## Metabolites identified across pooled tissues of the Chinese yew, Taxus wallichiana var. chinensis

Tissues of Chinese yew (Taxus wallichiana var. chinensis), a conifer grown as a source of the anticancer diterpenoid paclitaxel (taxol), were analysed by liquid chromatography with tandem mass spectrometry, and their spectra were combined into one reference set. Compounds were named by matching their fragmentation spectra against reference libraries, so each name is a tentative identification and not a measured amount. Because the tissues were combined, the list says nothing about which organ a compound comes from.

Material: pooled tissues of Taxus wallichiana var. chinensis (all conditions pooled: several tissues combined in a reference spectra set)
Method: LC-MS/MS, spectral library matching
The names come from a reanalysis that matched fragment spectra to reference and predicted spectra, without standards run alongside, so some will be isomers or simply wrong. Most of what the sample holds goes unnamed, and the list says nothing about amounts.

4-Oxododecanedioic acid
5'-Deoxy-5'-(methylsulfinyl)adenosine
5'-Methylthioadenosine
Afzelechin
Arginine
Baccatin III
Citric acid
Coniferyl aldehyde
Epigallocatechin
Eucomic acid
Feruloyl malate
Glutamic acid
Glycerophosphocholine
Isoeugenol
Jasmonic acid
Loliolide
Makisterone A
Malic acid
Meglutol
Methyl gallate
N-Acetylphenylalanine
N-Acetyltryptophan
N-Benzoyl-3-phenylisoserine
N6-Succinyladenosine
N6-Threonylcarbamoyladenosine
Nortrachelogenin
Pantothenic acid
Phenylalanine
Phloretin
Phosphocholine
Pinoresinol
Piscidic acid
Proline
Pyridoxine
Quinic acid
Riboflavin
S-Adenosylhomocysteine
S-Adenosylmethionine
Secoisolariciresinol
Shikimic acid
Sinapic acid
Sugiol
Syringetin
Threonic acid
Tryptophan
Uric acid

Two parts of the paclitaxel molecule appear: baccatin III, the diterpene core, and N-benzoyl-3-phenylisoserine, the side chain. In the plant the side chain is built on the core rather than attached whole, so the free acid is more likely a breakdown product than an intermediate. Much of the rest comes from the phenylpropanoid pathway, including coniferyl aldehyde, sinapic acid, the lignans pinoresinol, secoisolariciresinol and nortrachelogenin, and flavan-3-ols such as afzelechin and epigallocatechin. The conifer diterpene sugiol and the methionine-cycle metabolites S-adenosylmethionine, S-adenosylhomocysteine and 5'-methylthioadenosine are also among the identifications.